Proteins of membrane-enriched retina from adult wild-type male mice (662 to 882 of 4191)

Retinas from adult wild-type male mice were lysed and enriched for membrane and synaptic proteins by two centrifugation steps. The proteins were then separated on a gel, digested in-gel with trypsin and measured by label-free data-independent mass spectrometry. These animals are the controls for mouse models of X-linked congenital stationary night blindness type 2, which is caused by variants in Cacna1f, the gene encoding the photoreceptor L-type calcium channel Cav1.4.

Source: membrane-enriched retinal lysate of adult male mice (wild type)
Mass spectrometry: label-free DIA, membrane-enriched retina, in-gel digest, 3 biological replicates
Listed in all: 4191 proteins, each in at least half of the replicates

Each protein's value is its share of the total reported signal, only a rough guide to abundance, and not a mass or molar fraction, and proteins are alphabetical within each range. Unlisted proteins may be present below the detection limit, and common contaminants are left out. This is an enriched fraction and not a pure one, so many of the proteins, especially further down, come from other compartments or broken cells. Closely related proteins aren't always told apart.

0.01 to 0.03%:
Aak1 (AP2-associated protein kinase 1) [Q3UHJ0]: usual location: cell membrane and membrane; Abca8b (ABC-type organic anion transporter ABCA8B) [Q8K440]: usual location: cell membrane and basolateral cell membrane; Acaa1a (3-ketoacyl-CoA thiolase A, peroxisomal) [Q921H8]: usual location: peroxisome; Acaca (Acetyl-CoA carboxylase 1) [Q5SWU9]: usual location: cytoplasm and cytosol; Acadm (Medium-chain specific acyl-CoA dehydrogenase, mitochondrial) [P45952]: usual location: mitochondrion; Acadsb (Short/branched chain specific acyl-CoA dehydrogenase, mitochondrial) [Q9DBL1]: usual location: mitochondrion; Acin1 (Apoptotic chromatin condensation inducer in the nucleus) [Q9JIX8]: usual location: nucleus and nucleoplasm; Acot7 (Cytosolic acyl coenzyme A thioester hydrolase) [Q91V12]: usual location: cytoplasm and cytosol; Actr1a (Alpha-centractin) [P61164]: usual location: cytoplasm and cytoskeleton; Actr3 (Actin-related protein 3) [Q99JY9]: usual location: cytoplasm and cytoskeleton; Add3 (Gamma-adducin) [Q9QYB5]: usual location: cytoplasm and cytoskeleton; Adsl (Adenylosuccinate lyase) [P54822].
Afg3l2 (Mitochondrial inner membrane m-AAA protease component AFG3L2) [Q8JZQ2]: usual location: mitochondrion; Aldh3a2 (Aldehyde dehydrogenase family 3 member A2) [P47740]: usual location: membrane and microsome membrane; Amph (Amphiphysin) [Q7TQF7]: usual location: cytoplasmic vesicle and secretory vesicle; Anp32a (Acidic leucine-rich nuclear phosphoprotein 32 family member A) [O35381]: usual location: nucleus and cytoplasm; Anp32e (Acidic leucine-rich nuclear phosphoprotein 32 family member E) [P97822]: usual location: cytoplasm and nucleus; Ass1 (Argininosuccinate synthase) [P16460]: usual location: cytoplasm and cytosol; Atad1 (Outer mitochondrial transmembrane helix translocase) [Q9D5T0]: usual location: mitochondrion and peroxisome; Atad3a (ATPase family AAA domain-containing protein 3A) [Q925I1]: usual location: mitochondrion; Atp1a2 (Sodium/potassium-transporting ATPase subunit alpha-2) [Q6PIE5]: usual location: membrane and cell membrane; Atp5f1e (ATP synthase F(1) complex subunit epsilon, mitochondrial) [P56382]: usual location: mitochondrion; Atp6ap1 (V-type proton ATPase subunit S1) [Q9R1Q9]: usual location: endoplasmic reticulum and cytoplasmic vesicle; Atp8a2 (Phospholipid-transporting ATPase IB) [P98200]: usual location: membrane and Golgi.
Bbs5 (BBSome complex member BBS5) [Q9CZQ9]: usual location: cell projection and cilium membrane; C2cd2l (Phospholipid transfer protein C2CD2L) [Q80X80]: usual location: endoplasmic reticulum and cell membrane; Cad (Multifunctional protein CAD) [B2RQC6]: usual location: cytoplasm and nucleus; Cadm3 (Cell adhesion molecule 3) [Q99N28]: usual location: cell membrane and cell junction; Cadps (Calcium-dependent secretion activator 1) [Q80TJ1]: usual location: synapse and cytoplasmic vesicle; Calm1/Calm2/Calm3 (Calmodulin-1) [P0DP26]: usual location: cytoplasm and cytoskeleton; Calu (Calumenin) [O35887]: usual location: endoplasmic reticulum and Golgi; Capzb (F-actin-capping protein subunit beta) [P47757]: usual location: cytoplasm and cytoskeleton; Cbr1 (Carbonyl reductase [NADPH] 1) [P48758]: usual location: cytoplasm; Cdc5l (Cell division cycle 5-like protein) [Q6A068]: usual location: nucleus and cytoplasm; Clic6 (Chloride intracellular channel protein 6) [Q8BHB9]: usual location: cytoplasm and cell membrane; Cog5 (Conserved oligomeric Golgi complex subunit 5) [Q8C0L8]: usual location: cytoplasm and cytosol.
Cops2 (COP9 signalosome complex subunit 2) [P61202]: usual location: cytoplasm and nucleus; Cops4 (COP9 signalosome complex subunit 4) [O88544]: usual location: cytoplasm and nucleus; Coro1b (Coronin-1B) [Q9WUM3]: usual location: cytoplasm and cytoskeleton; Coro1c (Coronin-1C) [Q9WUM4]: usual location: cell membrane and cell projection; Cox5a (Cytochrome c oxidase subunit 5A, mitochondrial) [P12787]: usual location: mitochondrion; Cpsf7 (Cleavage and polyadenylation specificity factor subunit 7) [Q8BTV2]: usual location: nucleus and cytoplasm; Cryz (Quinone oxidoreductase) [P47199]: usual location: cytoplasm; Ctnna2 (Catenin alpha-2) [Q61301]: usual location: cell membrane and cytoplasm; Ctnnd2 (Catenin delta-2) [O35927]: usual location: nucleus and cell junction; Cyfip2 (Cytoplasmic FMR1-interacting protein 2) [Q5SQX6]: usual location: cytoplasm and nucleus; Dctn1 (Dynactin subunit 1) [O08788]: usual location: cytoplasm and cytoskeleton; Ddah2 (Putative hydrolase DDAH2) [Q99LD8]: usual location: cytoplasm and mitochondrion.
Decr1 (2,4-dienoyl-CoA reductase [(3E)-enoyl-CoA-producing], mitochondrial) [Q9CQ62]: usual location: mitochondrion; Dlg1 (Disks large homolog 1) [Q811D0]: usual location: cell membrane and basolateral cell membrane; Dnajc11 (DnaJ homolog subfamily C member 11) [Q5U458]: usual location: mitochondrion; Dnajc5 (DnaJ homolog subfamily C member 5) [P60904]: usual location: cytoplasm and cytosol; Dnajc6 (Auxilin) [Q80TZ3]: usual location: cytoplasmic vesicle and clathrin-coated vesicle; Echs1 (Enoyl-CoA hydratase, mitochondrial) [Q8BH95]: usual location: mitochondrion; Eef1a2 (Elongation factor 1-alpha 2) [P62631]: usual location: endoplasmic reticulum; Eif3b (Eukaryotic translation initiation factor 3 subunit B) [Q8JZQ9]: usual location: cytoplasm and stress granule; Elmod2 (ELMO domain-containing protein 2) [Q8BGF6]; Etfa (Electron transfer flavoprotein subunit alpha, mitochondrial) [Q99LC5]: usual location: mitochondrion; Etfdh (Electron transfer flavoprotein-ubiquinone oxidoreductase, mitochondrial) [Q921G7]: usual location: mitochondrion; Faf2 (FAS-associated factor 2) [Q3TDN2]: usual location: cytoplasm and lipid droplet.
Fahd2a (Oxaloacetate tautomerase Fahd2a, mitochondrial) [Q3TC72]: usual location: mitochondrion; Fam234b (Protein FAM234B) [Q8BYI8]: usual location: membrane and Golgi; Fam91a1 (Protein FAM91A1) [Q3UVG3]: usual location: Golgi and cytoplasmic vesicle; Fasn (Fatty acid synthase) [P19096]: usual location: cytoplasm and melanosome; Fkbp4 (Peptidyl-prolyl cis-trans isomerase FKBP4) [P30416]: usual location: cytoplasm and cytosol; Flot2 (Flotillin-2) [Q60634]: usual location: cell membrane and membrane; Ftl1 (Ferritin light chain 1) [P29391]: usual location: cytoplasm and cytoplasmic vesicle; G3bp1 (Ras GTPase-activating protein-binding protein 1) [P97855]: usual location: cytoplasm and cytosol; G3bp2 (Ras GTPase-activating protein-binding protein 2) [P97379]: usual location: cytoplasm and stress granule; Gdpd1 (Lysophospholipase D GDPD1) [Q9CRY7]: usual location: cytoplasm and membrane; Ggt7 (Glutathione hydrolase 7) [Q99JP7]: usual location: membrane; Gldc (Glycine dehydrogenase (decarboxylating), mitochondrial) [Q91W43]: usual location: mitochondrion.
Gnai1 (Guanine nucleotide-binding protein G(i) subunit alpha-1) [B2RSH2]: usual location: nucleus and cytoplasm; Gpr37 (Prosaposin receptor GPR37) [Q9QY42]: usual location: cell projection and dendrite; Gpx1 (Glutathione peroxidase 1) [P11352]: usual location: cytoplasm and mitochondrion; Gsk3b (Glycogen synthase kinase-3 beta) [Q9WV60]: usual location: cytoplasm and nucleus; Gstm5 (Glutathione S-transferase Mu 5) [P48774]: usual location: cytoplasm; H1-4 (Histone H1.4) [P43274]: usual location: nucleus and chromosome; Hacd3 (Very-long-chain (3R)-3-hydroxyacyl-CoA dehydratase 3) [Q8K2C9]: usual location: endoplasmic reticulum; Hcfc1 (Host cell factor 1) [Q61191]: usual location: nucleus and cytoplasm; Hp1bp3 (Heterochromatin protein 1-binding protein 3) [Q3TEA8]: usual location: nucleus and chromosome; Hsd17b12 (Very-long-chain 3-oxoacyl-CoA reductase) [O70503]: usual location: endoplasmic reticulum; Hsdl1 (Inactive hydroxysteroid dehydrogenase-like protein 1) [Q8BTX9]: usual location: mitochondrion; Hspa12a (Heat shock 70 kDa protein 12A) [Q8K0U4]: usual location: cytoplasm and nucleus.
Hspa4 (Heat shock 70 kDa protein 4) [Q61316]: usual location: cytoplasm; Hspe1 (10 kDa heat shock protein, mitochondrial) [Q64433]: usual location: mitochondrion; Ilkap (Integrin-linked kinase-associated serine/threonine phosphatase 2C) [Q8R0F6]: usual location: cytoplasm; Ina (Alpha-internexin) [P46660]; Jam3 (Junctional adhesion molecule C) [Q9D8B7]: usual location: cell membrane and cell junction; Jup (Junction plakoglobin) [Q02257]: usual location: cell junction and adherens junction; Kcnv2 (Potassium voltage-gated channel subfamily V member 2) [Q8CFS6]: usual location: cell membrane; Kpnb1 (Importin subunit beta-1) [P70168]: usual location: cytoplasm and nucleus; Kras (GTPase KRas) [P32883]: usual location: cell membrane and endomembrane system; Lars2 (Probable leucine--tRNA ligase, mitochondrial) [Q8VDC0]: usual location: mitochondrion; Lrpprc (Leucine-rich PPR motif-containing protein, mitochondrial) [Q6PB66]: usual location: mitochondrion and nucleus; Lta4h (Leukotriene A-4 hydrolase) [P24527]: usual location: cytoplasm.
Macroh2a1 (Core histone macro-H2A.1) [Q9QZQ8]: usual location: nucleus and chromosome; Magoh/Magohb (Protein mago nashi homolog) [P61327]: usual location: nucleus and cytoplasm; Map2 (Microtubule-associated protein 2) [P20357]: usual location: cytoplasm and cytoskeleton; Map4 (Microtubule-associated protein 4) [P27546]: usual location: cytoplasm and cytoskeleton; Map6 (Microtubule-associated protein 6) [Q7TSJ2]: usual location: cytoplasm and cytoskeleton; Me2 (NAD-dependent malic enzyme, mitochondrial) [Q99KE1]: usual location: mitochondrion; Mfge8 (Lactadherin) [P21956]: usual location: membrane and secreted; Mfn2 (Mitofusin-2) [Q80U63]: usual location: mitochondrion; Mgarp (Protein MGARP) [Q8VI64]: usual location: mitochondrion; Mon2 (Protein MON2 homolog) [Q80TL7]: usual location: early endosome membrane; Mtatp8 (ATP synthase F(0) complex subunit 8) [P03930]: usual location: mitochondrion; Mtch1 (Mitochondrial carrier homolog 1) [Q791T5]: usual location: mitochondrion.
Mtco1 (Cytochrome c oxidase subunit 1) [P00397]: usual location: mitochondrion; Mtx1 (Metaxin-1) [P47802]: usual location: mitochondrion; Mybbp1a (Myb-binding protein 1A) [Q7TPV4]: usual location: nucleus and nucleolus; Myh10 (Myosin-10) [Q61879]: usual location: cell projection and lamellipodium; Napa (Alpha-soluble NSF attachment protein) [Q9DB05]: usual location: cell membrane; Napg (Gamma-soluble NSF attachment protein) [Q9CWZ7]: usual location: membrane and Golgi; Naxe (NAD(P)H-hydrate epimerase) [Q8K4Z3]: usual location: mitochondrion and secreted; Ncbp3 (Nuclear cap-binding protein subunit 3) [Q8BZR9]: usual location: nucleus and cytoplasm; Ndrg1 (Protein NDRG1) [Q62433]: usual location: cytoplasm and cytosol; Ndufa6 (NADH dehydrogenase [ubiquinone] 1 alpha subcomplex subunit 6) [Q9CQZ5]: usual location: mitochondrion; Ndufb4 (NADH dehydrogenase [ubiquinone] 1 beta subcomplex subunit 4) [Q9CQC7]: usual location: mitochondrion; Ndufs8 (NADH dehydrogenase [ubiquinone] iron-sulfur protein 8, mitochondrial) [Q8K3J1]: usual location: mitochondrion.
Necap1 (Adaptin ear-binding coat-associated protein 1) [Q9CR95]: usual location: cytoplasmic vesicle and clathrin-coated vesicle membrane; Nefl (Neurofilament light polypeptide) [P08551]: usual location: cell projection and axon; Nlgn3 (Neuroligin-3) [Q8BYM5]: usual location: cell membrane and synapse; Nrxn3 (Neurexin-3) [Q6P9K9]: usual location: presynaptic cell membrane; Nudt21 (Cleavage and polyadenylation specificity factor subunit 5) [Q9CQF3]: usual location: nucleus and cytoplasm; Oxct1 (Succinyl-CoA:3-ketoacid coenzyme A transferase 1, mitochondrial) [Q9D0K2]: usual location: mitochondrion; Oxr1 (Oxidation resistance protein 1) [Q4KMM3]: usual location: mitochondrion and nucleus; Pacsin1 (Protein kinase C and casein kinase substrate in neurons protein 1) [Q61644]: usual location: cytoplasm and cell projection; Paf1 (RNA polymerase II-associated factor 1 homolog) [Q8K2T8]: usual location: nucleus; Pafah1b2 (Platelet-activating factor acetylhydrolase IB subunit alpha2) [Q61206]: usual location: cytoplasm; Pals2 (Protein PALS2) [Q9JLB0]: usual location: membrane; Park7 (Parkinson disease protein 7 homolog) [Q99LX0]: usual location: cell membrane and cytoplasm.
Pcbp4 (Poly(rC)-binding protein 4) [P57724]: usual location: cytoplasm; Pcca (Propionyl-CoA carboxylase alpha chain, mitochondrial) [Q91ZA3]: usual location: mitochondrion; Pccb (Propionyl-CoA carboxylase beta chain, mitochondrial) [Q99MN9]: usual location: mitochondrion; Pck2 (Phosphoenolpyruvate carboxykinase [GTP], mitochondrial) [Q8BH04]: usual location: mitochondrion; Pdxp (Chronophin) [P60487]: usual location: cytoplasm and cytosol; Pebp1 (Phosphatidylethanolamine-binding protein 1) [P70296]: usual location: cytoplasm; Pex6 (Peroxisomal ATPase PEX6) [Q99LC9]: usual location: cytoplasm and cytosol; Pgm1 (Phosphoglucomutase-1) [Q9D0F9]: usual location: cytoplasm; Pitpnm1 (Membrane-associated phosphatidylinositol transfer protein 1) [O35954]: usual location: cytoplasm and Golgi; Plpp3 (Phospholipid phosphatase 3) [Q99JY8]: usual location: cell membrane and basolateral cell membrane; Plxnb2 (Plexin-B2) [B2RXS4]: usual location: cell membrane; Pon1 (Serum paraoxonase/arylesterase 1) [P52430]: usual location: secreted and extracellular space.
Ppp3ca (Protein phosphatase 3 catalytic subunit alpha) [P63328]: usual location: cytoplasm and cell membrane; Ppp3cb (Serine/threonine-protein phosphatase 2B catalytic subunit beta isoform) [P48453]: usual location: cytoplasm; Prdx5 (Peroxiredoxin-5, mitochondrial) [P99029]: usual location: mitochondrion and cytoplasm; Prkcb (Protein kinase C beta type) [P68404]: usual location: cytoplasm and nucleus; Prpf6 (Pre-mRNA-processing factor 6) [Q91YR7]: usual location: nucleus and nucleoplasm; Prrc2c (Protein PRRC2C) [Q3TLH4]: usual location: cytoplasm and stress granule; Prxl2a (Peroxiredoxin-like 2A) [Q9CYH2]: usual location: cytoplasm and secreted; Psma2 (Proteasome subunit alpha type-2) [P49722]: usual location: cytoplasm and nucleus; Psmb2 (Proteasome subunit beta type-2) [Q9R1P3]: usual location: cytoplasm and nucleus; Psmb4 (Proteasome subunit beta type-4) [P99026]: usual location: cytoplasm and nucleus; Psmc5 (26S proteasome regulatory subunit 8) [P62196]: usual location: cytoplasm and nucleus; Psmd1 (26S proteasome non-ATPase regulatory subunit 1) [Q3TXS7].
Psmd12 (26S proteasome non-ATPase regulatory subunit 12) [Q9D8W5]; Psmd3 (26S proteasome non-ATPase regulatory subunit 3) [P14685]; Psmd5 (26S proteasome non-ATPase regulatory subunit 5) [Q8BJY1]; Rab21 (Ras-related protein Rab-21) [P35282]: usual location: endoplasmic reticulum and Golgi; Rab35 (Ras-related protein Rab-35) [Q6PHN9]: usual location: cell membrane and membrane; Rab5a (Ras-related protein Rab-5A) [Q9CQD1]: usual location: cell membrane and early endosome membrane; Rala (Ras-related protein Ral-A) [P63321]: usual location: cell membrane and cleavage furrow; Rars1 (Arginine--tRNA ligase, cytoplasmic) [Q9D0I9]: usual location: cytoplasm and cytosol; Rmdn3 (Regulator of microtubule dynamics protein 3) [Q3UJU9]: usual location: mitochondrion and cytoplasm; Rp1l1 (Retinitis pigmentosa 1-like 1 protein) [Q8CGM2]: usual location: cytoplasm and cytoskeleton; Rpl13a (Large ribosomal subunit protein uL13) [P19253]: usual location: cytoplasm; Rpl18a (Large ribosomal subunit protein eL20) [P62717]: usual location: cytoplasm.
Rpl22 (Large ribosomal subunit protein eL22) [P67984]: usual location: cytoplasm; Rpl23 (Large ribosomal subunit protein uL14) [P62830]: usual location: cytoplasm; Rpl23a (Large ribosomal subunit protein uL23) [P62751]: usual location: cytoplasm and nucleus; Rpl34 (Large ribosomal subunit protein eL34) [Q9D1R9]: usual location: cytoplasm and cytosol; Rpl35a (Large ribosomal subunit protein eL33) [O55142]: usual location: cytoplasm; Rps10 (Small ribosomal subunit protein eS10) [P63325]: usual location: cytoplasm and nucleus; Rps27/Rps27l (Small ribosomal subunit protein eS27) [Q6ZWU9]: usual location: cytoplasm and nucleus; Rufy3 (Protein RUFY3) [Q9D394]: usual location: cytoplasm and endomembrane system; Ruvbl2 (RuvB-like 2) [Q9WTM5]: usual location: nucleus and nucleoplasm; Sacm1l (Phosphatidylinositol-3-phosphatase SAC1) [Q9EP69]: usual location: endoplasmic reticulum and Golgi; Sap18 (Histone deacetylase complex subunit SAP18) [O55128]: usual location: nucleus and cytoplasm; Sarm1 (NAD(+) hydrolase SARM1) [Q6PDS3]: usual location: cytoplasm and cell projection.
Sarnp (SAP domain-containing ribonucleoprotein) [Q9D1J3]: usual location: nucleus; Scrn1 (Secernin-1) [Q9CZC8]: usual location: cytoplasm; Sec24a (Protein transport protein Sec24A) [Q3U2P1]: usual location: cytoplasmic vesicle and copii-coated vesicle membrane; Septin3 (Neuronal-specific septin-3) [Q9Z1S5]: usual location: cytoplasm and cytoskeleton; Septin7 (Septin-7) [O55131]: usual location: cytoplasm and chromosome; Sf1 (Splicing factor 1) [Q64213]: usual location: nucleus; Sf3a1 (Splicing factor 3A subunit 1) [Q8K4Z5]: usual location: nucleus; Slc25a33 (Solute carrier family 25 member 33) [Q3TZX3]: usual location: mitochondrion; Slc27a1 (Long-chain fatty acid transport protein 1) [Q60714]: usual location: cell membrane and mitochondrion; Slc30a1 (Proton-coupled zinc antiporter SLC30A1) [Q60738]: usual location: cell membrane and basolateral cell membrane; Snrpa (U1 small nuclear ribonucleoprotein A) [Q62189]: usual location: nucleus; Snrpd3 (Small nuclear ribonucleoprotein Sm D3) [P62320]: usual location: cytoplasm and cytosol.
Sod1 (Superoxide dismutase [Cu-Zn]) [P08228]: usual location: cytoplasm and nucleus; Srsf10 (Serine/arginine-rich splicing factor 10) [Q9R0U0]: usual location: nucleus; Srsf2 (Serine/arginine-rich splicing factor 2) [Q62093]: usual location: nucleus and nucleoplasm; Ssb (Lupus La protein homolog) [P32067]: usual location: nucleus; Strn (Striatin) [O55106]: usual location: cytoplasm and membrane; Stxbp5 (Syntaxin-binding protein 5) [Q8K400]: usual location: cytoplasm and cell membrane; Sugp2 (SURP and G-patch domain-containing protein 2) [Q8CH09]: usual location: nucleus; Taldo1 (Transaldolase) [Q93092]: usual location: nucleus and cytoplasm; Tecpr1 (Tectonin beta-propeller repeat-containing protein 1) [Q80VP0]: usual location: cytoplasmic vesicle and autophagosome membrane; Tial1 (Nucleolysin TIAR) [P70318]: usual location: nucleus and cytoplasm; Timm44 (Mitochondrial import inner membrane translocase subunit TIM44) [O35857]: usual location: mitochondrion; Tlcd3b (Ceramide synthase) [Q7TNV1]: usual location: Golgi and endoplasmic reticulum.
Tmed10 (Transmembrane emp24 domain-containing protein 10) [Q9D1D4]: usual location: endoplasmic reticulum and Golgi; Tmx1 (Thioredoxin-related transmembrane protein 1) [Q8VBT0]: usual location: endoplasmic reticulum and mitochondrion; Tom1l2 (TOM1-like protein 2) [Q5SRX1]; Trap1 (Heat shock protein 75 kDa, mitochondrial) [Q9CQN1]: usual location: mitochondrion; Ttc8 (Tetratricopeptide repeat protein 8) [Q8VD72]: usual location: cytoplasm and cytoskeleton; Ttyh1 (Protein tweety homolog 1) [Q9D3A9]: usual location: cell membrane; Tubb6 (Tubulin beta-6 chain) [Q922F4]: usual location: cytoplasm and cytoskeleton; U2af2 (Splicing factor U2AF 65 kDa subunit) [P26369]: usual location: nucleus; Uba2 (SUMO-activating enzyme subunit 2) [Q9Z1F9]: usual location: cytoplasm and nucleus; Ube2n (Ubiquitin-conjugating enzyme E2 N) [P61089]: usual location: nucleus and cytoplasm; Uchl1 (Ubiquitin carboxyl-terminal hydrolase isozyme L1) [Q9R0P9]: usual location: cytoplasm and endoplasmic reticulum; Uggt1 (UDP-glucose:glycoprotein glucosyltransferase 1) [Q6P5E4]: usual location: endoplasmic reticulum.
Vat1l (Synaptic vesicle membrane protein VAT-1 homolog-like) [Q80TB8]; Wdfy3 (WD repeat and FYVE domain-containing protein 3) [Q6VNB8]: usual location: nucleus and cytoplasm; Ywhab (14-3-3 protein beta/alpha) [Q9CQV8]: usual location: cytoplasm and melanosome; Zmym2 (Zinc finger MYM-type protein 2) [Q9CU65]: usual location: nucleus; Znf385a (Zinc finger protein 385A) [Q8VD12]: usual location: cytoplasm and nucleus.